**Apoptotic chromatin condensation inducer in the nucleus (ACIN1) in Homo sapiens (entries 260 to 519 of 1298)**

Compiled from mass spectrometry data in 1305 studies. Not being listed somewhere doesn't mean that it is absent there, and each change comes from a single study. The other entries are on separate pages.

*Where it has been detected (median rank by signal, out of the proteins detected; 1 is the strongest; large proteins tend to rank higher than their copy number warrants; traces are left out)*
  neuroblastoma cells — #530 of 2700 (2 studies, 470 to 590)
  SK-MEL-239 cells — #700 of 4700 (1 study)
  THP-1 cells — #680 of 4400 (19 studies, middle half 520 to 950)
  honeycomb cyst airway — #610 of 3500 (1 study)
  patient-derived glioblastoma cells — #660 of 4100 (1 study)
  Expi293F cells — #600 of 3400 (1 study)
  A549 cells (Homo sapiens with Influenza A virus) — #870 of 7100 (4 studies, 460 to 1400)
  MO3.13 cells — #440 of 1800 (2 studies, 320 to 570)
  K562 cells — #800 of 5900 (22 studies, middle half 540 to 1300)
  EA.hy926 cells — #930 of 7900 (2 studies, 880 to 970)
  induced regulatory T cells — #620 of 3500 (1 study)
  SKOV3-IP1 cells — #830 of 6300 (1 study)
  CD8+ CAR-T cells — #830 of 6400 (1 study)
  A549-ACE2 cells (Homo sapiens with Severe acute respiratory syndrome coronavirus 2) — #790 of 5700 (3 studies, 350 to 1300)
  mobilized peripheral blood CD34+ cells — #960 of 8300 (1 study)
  UM-UC-3 cells — #680 of 4100 (2 studies, 540 to 810)
  BT40 cells — #720 of 4600 (1 study)
  RD cells — #930 of 7700 (2 studies, 500 to 1400)
  HEK293T cells — #740 of 4900 (49 studies, middle half 430 to 1000)
  SW480 cells — #860 of 6500 (9 studies, middle half 680 to 1400)
  A549 cells — #840 of 6200 (29 studies, middle half 520 to 1400)
  iPSC-derived astrocytes (Homo sapiens with JC polyomavirus) — #930 of 7600 (1 study)
  NCI-H838 cells — #600 of 3100 (1 study)
  brain organoids (Homo sapiens with Oropouche virus) — #780 of 5200 (1 study)
  KM12 cells — #800 of 5500 (2 studies, 310 to 1300)
  SW48 cells — #620 of 3400 (1 study)
  RPMI-8226 cells — #750 of 4900 (3 studies, 450 to 1400)
  activated CD4+ T cells — #630 of 3400 (1 study)
  MCF-7 cells — #720 of 4400 (30 studies, middle half 540 to 1100)
  fibroblasts — #820 of 5700 (6 studies, 390 to 2600)
  A549 cells (Homo sapiens with Severe acute respiratory syndrome coronavirus 2) — #690 of 4100 (4 studies, 380 to 1100)
  SQ20B cells — #620 of 3200 (1 study)
  HL-60 cells — #750 of 4800 (4 studies, 420 to 1400)
  DLD-1 cells — #670 of 3800 (9 studies, middle half 620 to 1000)
  osteoblasts — #920 of 7100 (1 study)
  OV81.2 cells — #930 of 7200 (1 study)
  Patu-T cells — #580 of 2800 (1 study)
  NCI-H23 cells — #810 of 5400 (2 studies, 640 to 980)
  ovarian carcinoma — #730 of 4400 (1 study)
  liver sinusoidal endothelial cells — #910 of 6800 (1 study)
  NB4 cells — #780 of 4900 (2 studies, 450 to 1100)
  HepG2 cells — #860 of 6000 (20 studies, middle half 640 to 1200)
  JSQ-3 cells — #640 of 3300 (1 study)
  valve interstitial cells — #970 of 7600 (1 study)
  induced neurons — #920 of 6700 (4 studies, 660 to 1200)
  HaCaT cells — #710 of 3900 (7 studies, 280 to 1500)
  MCF7-TR cells — #400 of 1300 (1 study)
  Flp-In 293 cells — #990 of 7700 (1 study)
  SK-MEL-28 cells — #950 of 7000 (2 studies, 810 to 1100)
  prostate cancer cells — #760 of 4500 (4 studies, 650 to 900)
  SW1463 cells — #1100 of 8600 (1 study)
  WaGa cells (Homo sapiens with Merkel cell polyomavirus) — #740 of 4200 (1 study)
  Calu-3 cells — #1000 of 7400 (2 studies, 410 to 1600)
  mesenchymal stem cells — #920 of 6300 (3 studies, 820 to 2100)
  NLF cells — #690 of 3600 (1 study)
  SUIT-2.028 cells — #490 of 1700 (1 study)
  SiHa cells (Homo sapiens with Human papillomavirus type 16) — #730 of 3900 (1 study)
  leukemic stem/progenitor cells — #1000 of 7800 (1 study)
  DAOY cells — #900 of 5900 (2 studies, 580 to 1200)
  neural progenitor cells — #740 of 4000 (6 studies, 550 to 940)
  MDA-MB-231 cells — #760 of 4100 (38 studies, middle half 550 to 1200)
  MIA PaCa-2 cells — #840 of 5100 (13 studies, middle half 710 to 910)
  AML cells — #900 of 5800 (4 studies, 510 to 1100)
  intermediate monocytes — #760 of 4100 (1 study)
  A1847 cells — #780 of 4400 (1 study)
  MEG-01 cells — #1000 of 7300 (2 studies, 950 to 1100)
  diffuse intrinsic pontine glioma cells — #610 of 2600 (1 study)
  A375 cells — #900 of 5800 (15 studies, middle half 760 to 1100)
  MFM223 and MDA-MB-231 cells — #1000 of 6900 (1 study)
  OVCAR-3 cells — #1100 of 8700 (2 studies, 680 to 1500)
  OVCAR-8 cells — #930 of 6000 (3 studies, 520 to 1000)
  SW1710 cells — #600 of 2500 (1 study)
  bone marrow leukemic blasts — #560 of 2200 (1 study)
  H460 cells — #830 of 4800 (2 studies, 700 to 970)
  urothelial tumor cells — #740 of 3700 (1 study)
  LM3 cells — #890 of 5300 (1 study)
  iPSC-derived neurons — #1000 of 6800 (6 studies, 320 to 2400)
  Panc 10.05 cells — #910 of 5500 (1 study)
  neurons — #940 of 5800 (1 study)
  PeTa cells — #750 of 3700 (1 study)
  MV4-11 cells — #990 of 6300 (6 studies, 420 to 2600)
  Huh1 cells — #960 of 5900 (2 studies, 500 to 1400)
  enteroids — #990 of 6300 (1 study)
  kidney tubules — #880 of 5000 (1 study)
  Ishikawa cells — #920 of 5400 (2 studies, 460 to 1400)
  LN-18 cells — #600 of 2300 (1 study)
  NT2-D1 cells — #880 of 4800 (1 study)
  brain endothelial cells — #1200 of 8500 (1 study)
  HCCLM3 cells — #980 of 5800 (1 study)
  DU145 cells — #1000 of 6200 (2 studies, 950 to 1100)
  LUHMES cells — #890 of 4700 (2 studies, 870 to 900)
  HSC-6 cells — #740 of 3200 (1 study)
  HT-29 cells — #1100 of 7100 (6 studies, 310 to 2200)
  hCMEC/D3 cells — #960 of 5500 (2 studies, 950 to 980)
  HEK293T cells (Homo sapiens with Human immunodeficiency virus 1) — #370 of 800 (1 study)
  double-positive cells — #1000 of 5800 (1 study)
  iPSC-derived cardiomyocytes — #900 of 4600 (8 studies, middle half 740 to 1200)
  kidney tubulointerstitium — #1100 of 6800 (1 study)
  N/TERT keratinocytes — #910 of 4700 (1 study)
  HPNE cells — #930 of 4900 (1 study)
  BT-474 cells — #1000 of 5800 (4 studies, 520 to 1700)
  ovarian tumor — #1100 of 7300 (3 studies, 690 to 1900)
  U251 cells — #990 of 5400 (3 studies, 680 to 1500)
  articular chondrocytes — #1100 of 7200 (1 study)
  iPSC-derived myoblasts — #1000 of 5700 (1 study)
  kidney endothelial cells — #1200 of 8500 (1 study)
  bone marrow — #840 of 3800 (2 studies, 480 to 1200)
  cortical organoids — #940 of 4900 (4 studies, 840 to 1100)
  MelJuSo cells — #960 of 5000 (2 studies, 790 to 1100)
  OECM-1 cells — #1100 of 6700 (1 study)
  H4 cells — #970 of 5100 (1 study)
  glioblastoma stem cells — #730 of 2900 (2 studies, 440 to 1000)
  U2OS cells — #930 of 4700 (18 studies, middle half 630 to 1500)
  BE(2)-C cells — #1000 of 5400 (2 studies, 980 to 1000)
  lung endothelial cells — #1300 of 8500 (1 study)
  prostate — #940 of 4700 (2 studies, 820 to 1100)
  iPSC-derived cardiomyocyte differentiation culture — #910 of 4400 (1 study)
  iPSC-derived cardioids — #930 of 4600 (1 study)
  A549 cells (Homo sapiens with Influenza B virus) — #1000 of 5300 (1 study)
  QBI-293 cells — #1200 of 7000 (1 study)
  HFF-1 cells (Homo sapiens with Human betaherpesvirus 5) — #980 of 5100 (1 study)
  C1R cells — #660 of 2200 (1 study)
  pancreatic tumor — #1300 of 8200 (2 studies, 1200 to 1300)
  HBEC3-KT cells — #940 of 4600 (1 study)
  naive B cells — #800 of 3300 (2 studies, 550 to 1000)
  KM12SM cells — #1100 of 6700 (1 study)
  internal thoracic artery endothelial cells — #770 of 3000 (1 study)
  brain microvascular endothelial cells — #980 of 4900 (5 studies, 770 to 1300)
  prostate tumor xenograft — #550 of 1500 (1 study)
  Ramos cells — #950 of 4500 (5 studies, 740 to 2200)
  choroid plexus organoids — #1100 of 6300 (1 study)
  Panc-1 cells — #1100 of 5600 (8 studies, middle half 810 to 1200)
  colon cancer cells — #1100 of 6100 (1 study)
  WPMY-1 cells — #800 of 3100 (1 study)
  ACHN cells — #840 of 3400 (1 study)
  NCI-H660 cells — #1400 of 9500 (1 study)
  exocrine pancreas — #1100 of 5800 (2 studies, 700 to 1500)
  bone marrow plasma cells — #1000 of 4900 (2 studies, 600 to 1400)
  ChiPS4 cells — #900 of 3900 (1 study)
  glioblastoma cells — #1200 of 6400 (5 studies, 560 to 2400)
  HK-2 cells — #990 of 4600 (2 studies, 730 to 1200)
  CuFi-5 cells — #890 of 3700 (1 study)
  SCaBER cells — #1100 of 5400 (1 study)
  telencephalic organoids — #1100 of 5900 (1 study)
  A431 cells — #1300 of 8000 (2 studies, 480 to 2200)
  VL-17A cells — #1200 of 6100 (1 study)
  colon organoids — #1000 of 4800 (2 studies, 970 to 1100)
  Caco-2 cells — #1100 of 5200 (5 studies, 590 to 1600)
  LNCaP cells — #940 of 4000 (7 studies, 390 to 2500)
  MDA-MB-436 cells — #600 of 1600 (1 study)
  Capan-2 cells — #740 of 2400 (3 studies, 720 to 970)
  WM239A cells — #1300 of 7200 (1 study)
  Caki-2 cells — #860 of 3300 (1 study)
  synovial fibroblasts — #970 of 4100 (2 studies, 390 to 1500)
  LP-1 cells — #1400 of 8100 (1 study)
  HPAF-II cells — #790 of 2700 (3 studies, 770 to 940)
  tumor pericytes — #1100 of 5600 (1 study)
  ECRF24 cells — #880 of 3300 (1 study)
  breast tumor — #980 of 4100 (7 studies, 560 to 1800)
  H1299 cells — #1300 of 7300 (3 studies, 850 to 2800)
  retinal pigment epithelium — #1300 of 7100 (1 study)
  LNCaP-abl cells — #660 of 1900 (1 study)
  synovial membrane — #1300 of 7000 (1 study)
  ARPE-19 cells — #1200 of 6600 (2 studies, 360 to 2100)
  hTERT RPE-1 cells — #1300 of 7100 (3 studies, 420 to 1300)
  monocytes — #840 of 3000 (3 studies, 300 to 1400)
  dental pulp stem cells — #1000 of 4400 (1 study)
  MKL-1 cells (Homo sapiens with Merkel cell polyomavirus) — #970 of 3900 (1 study)
  T cells — #950 of 3700 (5 studies, 500 to 1200)
  A431/CCKBR cells — #920 of 3500 (1 study)
  midbrain organoids — #1000 of 4400 (2 studies, 890 to 1200)
  HMy2.C1R cells — #1400 of 7700 (1 study)
  endometrial organoids — #510 of 1100 (1 study)
  liver endothelial cells — #1400 of 8400 (1 study)
  NCI-H2030 cells — #1200 of 5600 (2 studies)
  A2780 cells — #1200 of 6100 (4 studies, 610 to 1800)
  iPSC-derived podocytes — #920 of 3400 (1 study)
  cardiac endothelial cells — #1400 of 8400 (1 study)
  embryo — #540 of 1200 (1 study)
  HD-MB03 cells — #1000 of 4300 (2 studies, 860 to 1200)
  brainstem organoids — #870 of 3000 (1 study)
  LN-229 cells — #850 of 2900 (1 study)
  AsPC-1 cells — #1000 of 4000 (3 studies, 530 to 1100)
  oral squamous cell carcinoma — #1100 of 4600 (1 study)
  air-liquid interface bronchial epithelial cultures (Homo sapiens with Rhinovirus C) — #700 of 1900 (1 study)
  THP-1 macrophages — #1000 of 4000 (10 studies, middle half 650 to 1100)
  pancreatic duct-like organoids — #1200 of 5200 (2 studies, 770 to 1500)
  T24 cells — #1200 of 5700 (3 studies, 340 to 1400)
  OPM-2 cells — #1500 of 8100 (1 study)
  NCI-H1975 cells — #1200 of 5500 (2 studies, 360 to 2100)
  HT-1080 cells — #1100 of 4600 (4 studies, 560 to 2000)
  BPH1 cells — #660 of 1600 (1 study)
  bronchial epithelial cells (Homo sapiens with Severe acute respiratory syndrome-related coronavirus) — #1200 of 5400 (1 study)
  OE33 cells — #1100 of 4600 (2 studies)
  trophoblast stem cells — #1200 of 5200 (2 studies, 750 to 1700)
  esophagus — #1100 of 4600 (4 studies, 570 to 1400)
  iPSC-derived endothelial cells — #1400 of 6700 (1 study)
  bronchial epithelial cells (Homo sapiens with Severe acute respiratory syndrome coronavirus 2) — #1200 of 5400 (1 study)
  AGS cells — #1200 of 5300 (3 studies, 1000 to 1200)
  NCI-H292 cells — #1300 of 6000 (1 study)
  femoral artery — #1000 of 3600 (1 study)
  LS174T cells — #1200 of 4700 (2 studies, 790 to 1600)
  A375R cells — #1300 of 5600 (1 study)
  IMR-32 cells — #960 of 3200 (1 study)
  low-density neutrophils — #980 of 3200 (1 study)
  lymphoma cell lines — #1600 of 9100 (1 study)
  H1975 cells — #950 of 3000 (1 study)
  colorectal adenoma — #1200 of 5200 (2 studies, 1000 to 1500)
  lung airway cells — #670 of 1500 (1 study)
  placenta barrier model — #1500 of 7000 (1 study)
  astrocytes — #1100 of 4000 (3 studies, 800 to 2000)
  aortic endothelial cells — #1400 of 6100 (2 studies, 1200 to 1500)
  RPTEC/TERT1 cells — #1000 of 3300 (2 studies, 970 to 1000)
  THP-1 cells (Homo sapiens with Mycobacterium marinum) — #960 of 3100 (1 study)
  blood outgrowth endothelial cells — #1600 of 8300 (1 study)
  SUP-T1 cells — #910 of 2700 (2 studies, 540 to 1300)
  craniopharyngioma — #1100 of 3600 (1 study)
  BEAS-2B cells — #1300 of 5100 (2 studies, 1100 to 1400)
  U-87 MG cells — #1500 of 7400 (3 studies, 690 to 1500)
  2102Ep cells — #1000 of 3200 (1 study)
  iPSC-derived astrocytes — #1500 of 6800 (4 studies, 1000 to 1700)
  SK-MEL-2 cells — #1400 of 6600 (1 study)
  umbilical vein endothelial cells — #1300 of 5400 (5 studies, 790 to 2200)
  HPAC cells — #870 of 2400 (3 studies, 410 to 940)
  B cells — #960 of 2900 (3 studies, 79 to 1400)
  MCF10A cells — #1200 of 4500 (10 studies, middle half 710 to 1400)
  cortical neurons — #830 of 2200 (1 study)
  SaOS-2 cells — #1300 of 5400 (2 studies, 1300 to 1400)
  epidermal keratinocytes — #1000 of 3400 (2 studies, 980 to 1100)
  melanoma — #1500 of 7300 (3 studies, 1200 to 3700)
  mesangial cells — #1500 of 6800 (1 study)
  786-O cells — #840 of 2200 (1 study)
  skin tumor — #1500 of 6500 (1 study)
  pancreatic stroma — #810 of 2000 (1 study)
  colon — #1200 of 4300 (8 studies, middle half 960 to 1400)
  HEK293T cells (Homo sapiens with Human immunodeficiency virus 2) — #520 of 810 (1 study)
  dentate gyrus — #1300 of 4900 (1 study)
  H226 cells — #1000 of 3100 (1 study)
  CHLA-266 cells — #960 of 2700 (1 study)
  Huh7 xenograft tumor (Homo sapiens with Mus musculus) — #1200 of 4400 (1 study)
  prefrontal cortex — #1700 of 8500 (1 study)
  SCC61 cells — #1100 of 3300 (1 study)
  H1944 cells — #950 of 2700 (1 study)
  SCC-25 cells — #1100 of 3300 (1 study)
  EGI-1 cells — #1400 of 5800 (1 study)
  A549-ACE2 cells (Homo sapiens with Severe acute respiratory syndrome-related coronavirus) — #1400 of 5700 (1 study)
  HUVEC — #1500 of 6500 (5 studies, 530 to 1900)
  dermal lymphatic endothelial cells — #1300 of 4600 (1 study)
  anterior lens capsule — #1400 of 5500 (1 study)
  CFPAC-1 cells — #870 of 2200 (2 studies, 790 to 960)
  skeletal muscle organoids — #570 of 920 (1 study)
  low-grade serous ovarian cancer cells — #1100 of 3400 (1 study)
  bronchial epithelial cells — #1100 of 3700 (3 studies, 920 to 1200)
  LPS141 cells — #1500 of 6600 (1 study)
  RPE1 cells — #1200 of 3800 (4 studies, 750 to 2200)
  skin-derived mast cells — #1200 of 4100 (1 study)
  neural retina — #540 of 810 (1 study)
  SUIT-2 cells — #910 of 2300 (2 studies, 820 to 1000)
  PC-3 and PC-3M cells — #980 of 2600 (1 study)
  nasal mucosa — #1200 of 4000 (1 study)